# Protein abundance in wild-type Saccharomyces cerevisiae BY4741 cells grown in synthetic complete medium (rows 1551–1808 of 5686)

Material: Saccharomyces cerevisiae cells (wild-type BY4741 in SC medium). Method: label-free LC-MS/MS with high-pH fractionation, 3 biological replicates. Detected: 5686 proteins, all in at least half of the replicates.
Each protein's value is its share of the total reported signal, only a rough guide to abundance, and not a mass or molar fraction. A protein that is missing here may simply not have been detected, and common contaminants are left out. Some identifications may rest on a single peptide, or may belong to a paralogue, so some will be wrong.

• YPR148C Uncharacterized protein YPR148C [Q06523]	53 ppm
• YOL057W Probable dipeptidyl peptidase 3 [Q08225]	53 ppm
• HHO1 Histone H1 [P53551]	53 ppm
• SEC16 COPII coat assembly protein SEC16 [P48415]	52 ppm
• MMS2 Ubiquitin-conjugating enzyme variant MMS2 [P53152]	52 ppm
• CIR1 Probable electron transfer flavoprotein subunit beta [P42940]	52 ppm
• LSM12 Protein LSM12 [P38828]	52 ppm
• SPT6 Transcription elongation factor SPT6 [P23615]	52 ppm
• RER1 Protein RER1 [P25560]	52 ppm
• GDA1 Guanosine-diphosphatase [P32621]	52 ppm
• YJR096W Uncharacterized oxidoreductase YJR096W [P47137]	52 ppm
• SCS7 Ceramide very long chain fatty acid hydroxylase SCS7 [Q03529]	52 ppm
• RRP5 rRNA biogenesis protein RRP5 [Q05022]	52 ppm
• OAC1 Mitochondrial oxaloacetate transport protein [P32332]	52 ppm
• RSA4 Ribosome assembly protein 4 [P25382]	52 ppm
• GON7 EKC/KEOPS complex subunit GON7 [P46984]	52 ppm
• YBT1 ATP-dependent bile acid permease [P32386]	52 ppm
• PTH2 Peptidyl-tRNA hydrolase 2 [P34222]	52 ppm
• DIP5 Dicarboxylic amino acid permease [P53388]	52 ppm
• PRP5 Pre-mRNA-processing ATP-dependent RNA helicase PRP5 [A6ZLH6]	52 ppm
• VCX1 Vacuolar calcium ion transporter [Q99385]	52 ppm
• LSB3 LAS seventeen-binding protein 3 [A7A261]	52 ppm
• TIM44 Mitochondrial import inner membrane translocase subunit TIM44 [Q01852]	52 ppm
• HRD3 ERAD-associated E3 ubiquitin-protein ligase component HRD3 [Q05787]	52 ppm
• DPH5 Diphthine methyl ester synthase [P32469]	51 ppm
• MSS51 Protein MSS51, mitochondrial [P32335]	51 ppm
• NDE2 External NADH-ubiquinone oxidoreductase 2, mitochondrial [Q07500]	51 ppm
• CAC2 Chromatin assembly factor 1 subunit B [Q04199]	51 ppm
• ARL1 ADP-ribosylation factor-like protein 1 [P38116]	51 ppm
• HTZ1 Histone H2A.Z [Q12692]	51 ppm
• GCD7 Translation initiation factor eIF2B subunit beta [P32502]	51 ppm
• NUC1 Mitochondrial nuclease [P08466]	51 ppm
• GRE2 NADPH-dependent methylglyoxal reductase GRE2 [Q12068]	51 ppm
• CDC11 Cell division control protein 11 [P32458]	51 ppm
• KTI12 Protein KTI12 [P34253]	51 ppm
• REE1 Regulation of enolase protein 1 [P40893]	51 ppm
• ERG25 C-4 methylsterol oxidase ERG25 [P53045]	50 ppm
• THO2 THO complex subunit 2 [P53552]	50 ppm
• PSP2 Protein PSP2 [P50109]	50 ppm
• NTH1 Cytosolic neutral trehalase [P32356]	50 ppm
• YOR131C Uncharacterized hydrolase YOR131C [Q12486]	50 ppm
• EMP47 Protein EMP47 [P43555]	50 ppm
• OST2 Dolichyl-diphosphooligosaccharide--protein glycosyltransferase subunit OST2 [P46964]	50 ppm
• GCY1 Glycerol 2-dehydrogenase (NADP(+)) [P14065]	50 ppm
• VPS74_2 Vacuolar protein sorting-associated protein 74 [A0A6C1E306]	50 ppm
• MMS21 E3 SUMO-protein ligase MMS21 [P38632]	50 ppm
• MRP21 Small ribosomal subunit protein bS21m [P38175]	50 ppm
• VIN7_1089 Sxm1p [H0GEK7]	50 ppm
• ADE2_2 Phosphoribosylaminoimidazole carboxylase [A0A6C1E8B2]	50 ppm
• APE3 Aminopeptidase Y [P37302]	50 ppm
• MTF2 Mitochondrial translation factor 2 [P10849]	50 ppm
• SNQ2_5 ATP-binding cassette transporter snq2 [A0A6C1E5J2]	50 ppm
• VIN7_5553 Hmt1p [H0GR62]	50 ppm
• YGL082W Uncharacterized protein YGL082W [P53155]	50 ppm
• YMR295C Uncharacterized protein YMR295C [Q03559]	50 ppm
• ASK1 DASH complex subunit ASK1 [P35734]	49 ppm
• EAF3 Chromatin modification-related protein EAF3 [Q12432]	49 ppm
• GIN4 Serine/threonine-protein kinase GIN4 [Q12263]	49 ppm
• VPS68 Vacuolar protein sorting-associated protein 68 [Q12016]	49 ppm
• HIS5 Histidinol-phosphate aminotransferase [P07172]	49 ppm
• HAL9 Halotolerance protein 9 [Q12180]	49 ppm
• GRS66_007746 STAS domain-containing protein [A0A6C1E759]	49 ppm
• SNC1 Synaptobrevin homolog 1 [P31109]	48 ppm
• PRI2 DNA primase large subunit [P20457]	48 ppm
• AIP1 Actin-interacting protein 1 [P46680]	48 ppm
• GLO3 ADP-ribosylation factor GTPase-activating protein GLO3 [P38682]	48 ppm
• SUR7 Protein SUR7 [P54003]	48 ppm
• MHP1_2 Nucleoporin NSP1 [A0A6C1E9X7]	48 ppm
• QNS1 Glutamine-dependent NAD(+) synthetase [P38795]	48 ppm
• SFC1 Succinate/fumarate mitochondrial transporter [P33303]	48 ppm
• SWH1 Oxysterol-binding protein homolog 1 [P35845]	48 ppm
• TAO3 Cell morphogenesis protein PAG1 [P40468]	48 ppm
• GPI12 N-acetylglucosaminyl-phosphatidylinositol de-N-acetylase [P23797]	48 ppm
• SIT4 Serine/threonine-protein phosphatase PP1-1 [P20604]	48 ppm
• TPD3_2 Protein phosphatase 2A structural subunit [A0A6C1E1S8]	48 ppm
• PER33 Pore and endoplasmic reticulum protein of 33 kDa [Q12144]	48 ppm
• ARP8 Actin-like protein ARP8 [Q12386]	48 ppm
• CNB1 Calcineurin subunit B [P25296]	48 ppm
• NOP12 Nucleolar protein 12 [Q08208]	47 ppm
• BAT2 Branched-chain-amino-acid aminotransferase, cytosolic [P47176]	47 ppm
• YRB2 Ran-specific GTPase-activating protein 2 [P40517]	47 ppm
• YLR287C Uncharacterized protein YLR287C [Q05881]	47 ppm
• YCF1 Metal resistance protein YCF1 [P39109]	47 ppm
• YBR137W UPF0303 protein YBR137W [P38276]	47 ppm
• ITR1 Myo-inositol transporter 1 [P30605]	47 ppm
• PAM18 Mitochondrial import inner membrane translocase subunit TIM14 [Q07914]	47 ppm
• GRS66_004101 Mannosyl-oligosaccharide glucosidase [A0A6C1DXB4]	47 ppm
• PPX1 Polyphosphatase [P38698]	47 ppm
• SLA2 Protein SLA2 [P33338]	47 ppm
• DMC1 Meiotic recombination protein DMC1 [P25453]	47 ppm
• YNR034W-A Uncharacterized protein YNR034W-A [Q3E841]	47 ppm
• YME1 Mitochondrial inner membrane i-AAA protease supercomplex subunit YME1 [P32795]	47 ppm
• pdc Thiamine pyrophosphate-dependent 2-oxo-acid decarboxylase [A0A5Q2WV56]	47 ppm
• EC1118_1N9_0848g Folic acid synthesis protein FOL1 [C8ZFY1]	47 ppm
• BUD17 Putative pyridoxal kinase BUD17 [P53727]	47 ppm
• SER2 Phosphoserine phosphatase [P42941]	47 ppm
• VIN7_9353 Pse1p [H0GZR9]	47 ppm
• YIL002W-A Uncharacterized protein YIL002W-A [Q3E7Z5]	47 ppm
• TPS3 Trehalose synthase complex regulatory subunit TPS3 [P38426]	47 ppm
• CPR7_1 peptidylprolyl isomerase [A0A6C1DW91]	47 ppm
• VIN7_4388 ribose-phosphate diphosphokinase [H0GN61]	47 ppm
• RIF1 Telomere length regulator protein RIF1 [P29539]	47 ppm
• YCK3 Casein kinase I homolog 3 [P39962]	47 ppm
• PDX1 Pyruvate dehydrogenase complex protein X component, mitochondrial [P16451]	46 ppm
• URE2 Transcriptional regulator URE2 [P23202]	46 ppm
• YLR257W Uncharacterized protein YLR257W [Q06146]	46 ppm
• SNF4 5'-AMP-activated protein kinase subunit gamma [P12904]	46 ppm
• CDC28 Cyclin-dependent kinase 1 [P00546]	46 ppm
• EFM5 Protein-lysine N-methyltransferase EFM5 [P53200]	46 ppm
• SLA1 Actin cytoskeleton-regulatory complex protein SLA1 [A6ZKU1]	46 ppm
• UGA1 4-aminobutyrate aminotransferase [P17649]	46 ppm
• AIM7 Protein AIM7 [Q12156]	46 ppm
• RPL22B Large ribosomal subunit protein eL22B [P56628]	46 ppm
• GCV2 Glycine dehydrogenase (decarboxylating), mitochondrial [P49095]	46 ppm
• DCP2 m7GpppN-mRNA hydrolase [P53550]	46 ppm
• NOG2 Nucleolar GTP-binding protein 2 [P53742]	46 ppm
• ENP2 Ribosome biogenesis protein ENP2 [P48234]	46 ppm
• RHO3 GTP-binding protein RHO3 [Q00245]	45 ppm
• BNA3 Probable kynurenine--oxoglutarate transaminase BNA3 [P47039]	45 ppm
• PUS1 tRNA pseudouridine synthase 1 [Q12211]	45 ppm
• COG4 Conserved oligomeric Golgi complex subunit 4 [Q06096]	45 ppm
• YOR283W Broad-specificity phosphatase YOR283W [Q12040]	45 ppm
• RPL29 Large ribosomal subunit protein eL29 [P05747]	45 ppm
• DIC1 Mitochondrial dicarboxylate transporter [Q06143]	45 ppm
• UME1 Transcriptional regulatory protein UME1 [Q03010]	45 ppm
• NUP82 Nucleoporin NUP82 [P40368]	45 ppm
• EDC3 Enhancer of mRNA-decapping protein 3 [P39998]	45 ppm
• MET5 Sulfite reductase [NADPH] subunit beta [P47169]	45 ppm
• SNC2 Synaptobrevin homolog 2 [P33328]	45 ppm
• STE20 Serine/threonine-protein kinase STE20 [Q03497]	45 ppm
• ACH1 Acetyl-CoA hydrolase [P32316]	45 ppm
• VPS4 Vacuolar protein sorting-associated protein 4 [P52917]	45 ppm
• RFA3 Replication factor A protein 3 [P26755]	45 ppm
• YFH1 Frataxin homolog, mitochondrial [Q07540]	45 ppm
• EMP70 Transmembrane 9 superfamily member 1 [P32802]	45 ppm
• VIN7_9308 Tps3p [H0GZM8]	45 ppm
• UTP15 U3 small nucleolar RNA-associated protein 15 [Q04305]	45 ppm
• VIN7_5710 Ktr3p [H0GRI4]	45 ppm
• MTR4 ATP-dependent RNA helicase DOB1 [P47047]	45 ppm
• RPB11 DNA-directed RNA polymerase II subunit RPB11 [P38902]	44 ppm
• VIN7_5875 Elongation of fatty acids protein [H0GRX4]	44 ppm
• VIN7_6582 Cytochrome b-c1 complex subunit 7 [H0GTJ6]	44 ppm
• VIN7_5735 Actin-related protein 2/3 complex subunit [H0GRK7]	44 ppm
• EMG1 Ribosomal RNA small subunit methyltransferase NEP1 [Q06287]	44 ppm
• YPK1 Serine/threonine-protein kinase YPK1 [P12688]	44 ppm
• OCA4 Protein OCA4 [P25366]	44 ppm
• CKS1 Cyclin-dependent kinases regulatory subunit [P20486]	44 ppm
• VIN7_3621 Carnitine O-acetyltransferase, mitochondrial [H0GLT7]	44 ppm
• PAC10 Prefoldin subunit 3 [P48363]	44 ppm
• PHO88_2 Phosphate transporter (Pho88) [A0A6C1E5Y1]	44 ppm
• PRO1 Glutamate 5-kinase [P32264]	44 ppm
• VIN7_8842 YDR365W-B-like protein [H0GYL5]	44 ppm
• APE4 Aspartyl aminopeptidase 4 [P38821]	44 ppm
• LST8 Target of rapamycin complex subunit LST8 [P41318]	44 ppm
• YMR178W Uncharacterized protein YMR178W [Q03219]	44 ppm
• CAF4 CCR4-associated factor 4 [P36130]	44 ppm
• HSP42 Heat shock protein 42 [Q12329]	44 ppm
• CSL4 Exosome complex component CSL4 [P53859]	43 ppm
• BLM10 Proteasome activator BLM10 [P43583]	43 ppm
• SRP72 Signal recognition particle subunit SRP72 [P38688]	43 ppm
• BET4 Geranylgeranyl transferase type-2 subunit alpha [Q00618]	43 ppm
• VPS13 Intermembrane lipid transfer protein VPS13 [Q07878]	43 ppm
• TCB1 Tricalbin-1 [Q12466]	43 ppm
• STL1 Sugar transporter STL1 [P39932]	43 ppm
• VIN7_8297 phosphoglucomutase (alpha-D-glucose-1,6-bisphosphate-dependent) [H0GXE3]	43 ppm
• ACO2 Homocitrate dehydratase, mitochondrial [P39533]	43 ppm
• ALG12 Dol-P-Man:Man(7)GlcNAc(2)-PP-Dol alpha-1,6-mannosyltransferase [P53730]	43 ppm
• PXA1 Peroxisomal long-chain fatty acid import protein 2 [P41909]	43 ppm
• MAS1 Mitochondrial-processing peptidase subunit beta [P10507]	43 ppm
• VIN7_2711 Fumarate reductase [H0GIQ8]	43 ppm
• AIM45 Probable electron transfer flavoprotein subunit alpha, mitochondrial [Q12480]	43 ppm
• VAM6 Vacuolar morphogenesis protein 6 [Q07468]	43 ppm
• VIN7_7584 Lsm12p [H0GVV9]	43 ppm
• TMA108 Protein TMA108 [P40462]	43 ppm
• VIN7_5749 Enp1p [H0GRL8]	43 ppm
• PRP21 Pre-mRNA-splicing factor PRP21 [P32524]	43 ppm
• ATP11 Protein ATP11, mitochondrial [P32453]	43 ppm
• TFG2 Transcription initiation factor IIF subunit beta [P41896]	43 ppm
• ERR2 phosphopyruvate hydratase [A6ZVX7]	43 ppm
• SXM1 Importin beta SMX1 [Q04175]	43 ppm
• LCB2 Serine palmitoyltransferase 2 [P40970]	43 ppm
• TWF1 Twinfilin-1 [P53250]	43 ppm
• SPC3 Signal peptidase complex subunit 3 [Q12133]	43 ppm
• GAS3 Probable 1,3-beta-glucanosyltransferase GAS3 [Q03655]	42 ppm
• RPB9 DNA-directed RNA polymerase II subunit RPB9 [P27999]	42 ppm
• MNN5 Alpha-1,2-mannosyltransferase MNN5 [P46982]	42 ppm
• RGI1_2 Respiratory growth induced protein 1 [A0A6C1E5L8]	42 ppm
• CWH41 Mannosyl-oligosaccharide glucosidase [P53008]	42 ppm
• RLP7_2 Ribosome biogenesis protein RLP7 [A0A6C1EFB7]	42 ppm
• APT2 Adenine phosphoribosyltransferase 2 [P36973]	42 ppm
• IRA1 Inhibitory regulator protein IRA1 [P18963]	42 ppm
• KIN3 Serine/threonine-protein kinase KIN3 [P22209]	42 ppm
• DTD1 D-aminoacyl-tRNA deacylase [Q07648]	42 ppm
• TAE1 Alpha N-terminal protein methyltransferase 1 [P38340]	42 ppm
• YHR202W Uncharacterized protein YHR202W [P38887]	42 ppm
• ARH1 Probable NADPH:adrenodoxin oxidoreductase, mitochondrial [P48360]	42 ppm
• RPA34 DNA-directed RNA polymerase I subunit RPA34 [P47006]	42 ppm
• HEM13 Oxygen-dependent coproporphyrinogen-III oxidase [P11353]	42 ppm
• YET1 Endoplasmic reticulum transmembrane protein 1 [P35723]	42 ppm
• YGL039W Putative uncharacterized oxidoreductase YGL039W [P53183]	42 ppm
• VIN7_6289 Sly1p [H0GSW2]	42 ppm
• PUT2_2 Multifunctional fusion protein [A0A6C1EGW2]	42 ppm
• CENPK1137D_4571 Etr1p [N1P7Z3]	42 ppm
• OSH6_2 Oxysterol-binding protein OBPa [A0A6C1EBN8]	41 ppm
• CBC2 Nuclear cap-binding protein subunit 2 [Q08920]	41 ppm
• CTR86 Ataxin-10 homolog [P25355]	41 ppm
• NUP133 Nucleoporin NUP133 [P36161]	41 ppm
• YML096W Asparagine synthetase domain-containing protein YML096W [Q04489]	41 ppm
• PCM1 Phosphoacetylglucosamine mutase [P38628]	41 ppm
• MRP7 Large ribosomal subunit protein bL27m [P12687]	41 ppm
• UBP2 Ubiquitin carboxyl-terminal hydrolase 2 [Q01476]	41 ppm
• GIM4 Prefoldin subunit 2 [P40005]	41 ppm
• GUP1 Membrane-bound O-acyltransferase GUP1 [P53154]	41 ppm
• YCR016W Uncharacterized protein YCR016W [P25617]	41 ppm
• BNA5 Kynureninase [Q05979]	41 ppm
• PPT1 Serine/threonine-protein phosphatase T [P53043]	41 ppm
• ATG33 Autophagy-related protein 33 [Q06485]	41 ppm
• DUF1 DUB-associated factor 1 [Q99247]	41 ppm
• VIN7_8966 Van1p [H0GYV9]	41 ppm
• NSG1 Protein NSG1 [P38837]	41 ppm
• VIN7_7797 DNA-directed RNA polymerase II subunit RPB3 [H0GWD4]	41 ppm
• ECM33 Cell wall protein ECM33 [A6ZL22]	41 ppm
• TSR1_2 Ribosome bioproteinsis protein tsr1 [A0A6C1E5D8]	41 ppm
• SDH2 Succinate dehydrogenase [ubiquinone] iron-sulfur subunit, mitochondrial [P21801]	41 ppm
• GET2 Golgi to ER traffic protein 2 [B3LRK1]	41 ppm
• MVP1 Sorting nexin MVP1 [P40959]	41 ppm
• MCX1 ATP-dependent clpX-like chaperone, mitochondrial [P38323]	41 ppm
• GRS66_010409 COPII subunit [A0A6C1EEC9]	41 ppm
• LSM6 U6 snRNA-associated Sm-like protein LSm6 [A6ZYX7]	41 ppm
• MAK11_3 Protein mak11 [A0A6C1EBA9]	41 ppm
• RAV1 Regulator of V-ATPase in vacuolar membrane protein 1 [P47104]	41 ppm
• EUG1 Protein disulfide-isomerase EUG1 [P32474]	41 ppm
• AIM23 Altered inheritance of mitochondria protein 23, mitochondrial [A6ZQJ9]	40 ppm
• RPC82 DNA-directed RNA polymerase III subunit RPC3 [A6ZX64]	40 ppm
• TDA10 Probable ATP-dependent kinase TDA10 [P42938]	40 ppm
• SFH5 Phosphatidylinositol transfer protein SFH5 [A6ZQI5]	40 ppm
• ISD11 Protein ISD11 [Q6Q560]	40 ppm
• GPI17 GPI transamidase component GPI17 [Q04080]	40 ppm
• MIC26 MICOS subunit MIC26 [P50087]	40 ppm
• UBX2 UBX domain-containing protein 2 [Q04228]	40 ppm
• HSP78 Heat shock protein 78, mitochondrial [P33416]	40 ppm
• RTF1 RNA polymerase-associated protein RTF1 [P53064]	40 ppm
• EMW1 Essential for maintenance of the cell wall protein 1 [P42842]	40 ppm
• YGR210C Uncharacterized GTP-binding protein YGR210C [P42942]	40 ppm
• EC1118_1O4_1002g Mdm20p [C8ZHP1]	40 ppm
• FDH1 Formate dehydrogenase 1 [A6ZN46]	40 ppm
• RRS1 Regulator of ribosome biosynthesis [Q08746]	40 ppm
• RAD52 DNA repair and recombination protein RAD52 [P06778]	40 ppm
• RSC3 Chromatin structure-remodeling complex protein RSC3 [Q06639]	40 ppm
• PPH22 Serine/threonine-protein phosphatase PP2A-2 catalytic subunit [P23595]	40 ppm
• YPQ1 Vacuolar lysine transporter YPQ1 [Q12010]	40 ppm
• NUP60 Nucleoporin NUP60 [P39705]	40 ppm
• UTP20 U3 small nucleolar RNA-associated protein 20 [P35194]	40 ppm
• SET5_1 Histone-lysine N-methyltransferase SET5 [A0A6C1DSQ1]	40 ppm
• VIN7_5538 Kap104p [H0GR49]	40 ppm
• YOL098C Uncharacterized protein YOL098C [Q12496]	40 ppm
• VIN7_9260 Mevalonate kinase [H0GZJ3]	40 ppm
• YNL108C Uncharacterized protein YNL108C [P53929]	40 ppm